**Pleckstrin homology domain-containing family G member 5 (Plekhg5), Mus musculus**

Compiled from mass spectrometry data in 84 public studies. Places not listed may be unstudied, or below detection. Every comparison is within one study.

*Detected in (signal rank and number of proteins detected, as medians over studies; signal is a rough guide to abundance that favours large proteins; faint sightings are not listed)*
- spermatogonia: #2400 of 7300 (1 study)
- induced regulatory T cells: #1900 of 3800 (1 study)
- blood basophils: #1900 of 3700 (1 study)
- dentate gyrus: #2300 of 4700 (1 study)
- lens fiber cells: #1600 of 2400 (1 study)
- C2C12 myotubes: #2500 of 5300 (2 studies, 2400 to 2500)
- kidney tubules: #2700 of 5600 (1 study)
- hippocampus: #2900 of 5900 (14 studies, middle half 2400 to 3400)
- spermatocytes: #3200 of 7000 (1 study)
- C2C12 cells: #3400 of 7200 (1 study)
- pluripotent stem cells: #3500 of 7000 (1 study)
- dentate gyrus granule cell layer: #2600 of 3700 (1 study)
- kidney glomerulus: #4000 of 8800 (1 study)
- embryonic fibroblasts: #3900 of 8000 (4 studies, 3200 to 6200)
- thoracic aorta: #4000 of 7900 (1 study)
- embryonic stem cells: #3700 of 6600 (8 studies, middle half 3100 to 4400)
- liver: #3800 of 6700 (2 studies, 760 to 6800)
- primary myoblasts: #3600 of 6000 (1 study)
- CGR8 cells: #3700 of 6000 (1 study)
- muscle stem cells: #4000 of 6900 (1 study)
- cerebral cortex: #4200 of 7500 (2 studies, 4000 to 4300)
- brain: #4100 of 6600 (7 studies, 2800 to 4600)
- striatum: #4800 of 8800 (1 study)
- posterior presomitic mesoderm: #4500 of 7400 (1 study)
- testis: #4700 of 7800 (4 studies, 3300 to 6300)
- glomeruli: #5200 of 9700 (1 study)
- hippocampal neurons: #4800 of 8000 (1 study)
- sciatic nerve: #4700 of 7100 (2 studies, 4600 to 4700)
- fibroblasts: #5100 of 7900 (1 study)
- podocytes: #4900 of 7400 (1 study)
- kidney: #6100 of 11000 (1 study)

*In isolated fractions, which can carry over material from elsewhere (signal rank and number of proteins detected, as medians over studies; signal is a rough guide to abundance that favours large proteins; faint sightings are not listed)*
- brain microvessels, microvascular fragments: #1100 of 9100 (1 study)

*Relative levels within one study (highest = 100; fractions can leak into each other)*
- paw skin 100, sciatic nerve 9, dorsal root ganglion 8, dorsal spinal cord 4
- hippocampus 100, frontal cortex 49, septum 32, olfactory bulb 30, down to cerebellum 7

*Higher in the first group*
- 8-cell embryo vs 4-cell embryo — mouse oocytes and preimplantation embryos — 3.3x (n=3)
- 4 weeks vs 1 week of age — brain of C57BL/6J mice — quantified only in 4 weeks (n=9)
- Zbed6 knockout vs wild type — C2C12 mouse myoblast cells — 2.1x
- Igf2 GGCT motif deletion vs wild type — C2C12 mouse myoblast cell lysates — 1.7x
- 50 nM rapamycin (40 h) vs DMSO in Ctu1 knockout cells — mouse EPP2 pancreatic cancer cells with doxycycline-induced Cas9 — 1.9x (n=5)
- 6-AN/Cys@ZIF-8 (24 h) vs untreated — mouse Hepa1-6 hepatoma cells — 1.5x (n=4)

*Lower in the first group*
- FOXO inhibitor vs none, both with L-carnitine under mTOR inhibitor for 5 days — single pre-implantation mouse embryos — quantified only in 5 d mTORi + carnitine (n=5)
- Compound 27 Elovl1 inhibitor (7 days) vs vehicle — membrane fraction of bone marrow cells from INR leukemic mice co-cultured with bone marrow endothelial cells — 1.7x (n=3)
- sorafenib vs DMSO — C2C12 mouse myotubes — 8x (n=3)
- 48 h of epiblast-like cell induction vs untreated — mouse embryonic stem cells (E14TG2a) differentiated towards epiblast-like cells — 1.9x (n=4)
- 72 h of epiblast-like cell induction vs untreated — mouse embryonic stem cells (E14TG2a) differentiated towards epiblast-like cells — 3.2x (n=4)
- serum/LIF steady state vs 2iL ground state — mouse E14Tg2a embryonic stem cells — 1.6x (n=3)
- 2iL to serum/LIF for 3 days vs 2iL — mouse E14Tg2a embryonic stem cells — 3.4x (n=3)
- epiblast-like cells (48 h differentiation) vs naive embryonic stem cells, both wild type — epiblast-like cells differentiated for 48 h from mouse J1 embryonic stem cells vs naive mouse J1 embryonic stem cells cultured in 2i/LIF — 3.2x (n=3)
- 48 h vs 0 h — mouse embryonic stem cell-derived gastruloids — quantified only in 0 h (n=3)
- 72 h vs 0 h — mouse embryonic stem cell-derived gastruloids — quantified only in 0 h (n=3)
- 96 h vs 0 h — mouse embryonic stem cell-derived gastruloids — quantified only in 0 h (n=3)
- 120 h vs 0 h — mouse embryonic stem cell-derived gastruloids — quantified only in 0 h (n=3)
- medium from Atg7 knockout adipocytes vs medium from wild type adipocytes, both on high-fat diet — medium conditioned for 24 h by gonadal white adipose tissue adipocytes from high-fat-diet-fed mice — 1.8x (n=4)
- treadmill exercise training vs sedentary, both on a high-fat diet — liver of mice — 1.8x (n=8)
- low arginine vs normal arginine medium, both with GCN2iB — mouse MBEC4 brain microvascular endothelial cells — 1.6x (n=3)
- osmotic stress (sucrose 450 mosm/L, 24 h) vs control medium, both mock transfected — mouse embryonic fibroblast (MEF) cells — quantified only in mock control (n=5)
- osmotic stress (sucrose 450 mosm/L, 24 h) vs control medium, both Bpgm knockdown — mouse embryonic fibroblast (MEF) cells — quantified only in siBPGM control (n=5)
- imiquimod with vehicle gel vs vehicle gel only — back skin of adult mice — 1.5x (n=6)

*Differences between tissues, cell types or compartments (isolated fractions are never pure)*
- cerebellum vs frontal cortex — Mus musculus — 6x lower (n=8)
- kidney vs brain — Mus musculus — 1.4x lower (n=2)
- liver vs brain — Mus musculus — 2x lower (n=2)

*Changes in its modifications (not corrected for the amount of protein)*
- S234 phosphorylation (Q66T02): dexamethasone vs untreated, both insulin-stimulated — mouse 3T3-L1 adipocytes differentiated in culture — 2x higher (n=4)
- S234 phosphorylation (Q66T02): dexamethasone vs untreated, both unstimulated — mouse 3T3-L1 adipocytes differentiated in culture — 1.7x higher (n=4)
- S234 phosphorylation (Q66T02): HBSS starvation (1 h) vs fed DMEM, in ULK1-re-expressing cells — ULK1/ULK2 double knockout mouse embryonic fibroblasts — 2.2x higher (n=5)
- S234 phosphorylation (Q66T02): pilocarpine-induced status epilepticus vs mock treatment, both 4 h after, diazepam given to both — hippocampus of adult male C57BL/6N mice — 1.4x lower (n=4)
- S938 phosphorylation (Q66T02): TNF vs untreated, both unstimulated — mouse 3T3-L1 adipocytes differentiated in culture — 2.7x lower (n=4)
- S938 phosphorylation (Q66T02): 72 h of epiblast-like cell induction vs untreated — mouse embryonic stem cells (E14TG2a) differentiated towards epiblast-like cells — 5.8x lower (n=4)
- S938 phosphorylation (Q66T02): full-length Fgfr2 overexpression vs GFP — mouse NMuMG mammary epithelial cells stably expressing the indicated construct — 1.8x higher (n=4)
- T137 phosphorylation (Q66T02): pilocarpine-induced status epilepticus vs mock treatment, both 4 h after, diazepam given to both — hippocampus of adult male C57BL/6N mice — 1.8x higher (n=4)